## HVO_2650 – FAD-dependent oxidoreductase (homolog to geranylgeranyl reductase), Haloferax volcanii

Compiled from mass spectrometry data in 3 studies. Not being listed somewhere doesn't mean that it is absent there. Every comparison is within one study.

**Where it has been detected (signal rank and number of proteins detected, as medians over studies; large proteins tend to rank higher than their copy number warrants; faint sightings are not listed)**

- cultured cells | #440 of 2100 (2 studies, 230 to 650)

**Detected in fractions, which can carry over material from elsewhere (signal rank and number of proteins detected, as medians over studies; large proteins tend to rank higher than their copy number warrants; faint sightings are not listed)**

- cultured cells, soluble fraction | #420 of 2200 (1 study)
- cultured cells, membranes | #620 of 2200 (1 study)